## Schizosaccharomyces pombe taf73 (Transcription initiation factor TFIID subunit taf73)

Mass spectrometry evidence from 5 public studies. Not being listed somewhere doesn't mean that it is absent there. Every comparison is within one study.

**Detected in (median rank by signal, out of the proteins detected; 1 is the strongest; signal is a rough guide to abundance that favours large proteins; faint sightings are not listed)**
- cultured cells [rank 1600 of 2400 (3 studies, 1500 to 2300)]

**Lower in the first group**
- phosphate starvation for 12 h vs phosphate-replete medium — culture medium of Schizosaccharomyces pombe cells grown in defined synthetic medium for 12 h — 2.3× (n=3)

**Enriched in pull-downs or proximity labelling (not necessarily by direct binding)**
- Hap2-GFP pull-down vs untagged control — anti-GFP pull-downs from fission yeast cells — quantified only in Hap2-GFP bait (n=3)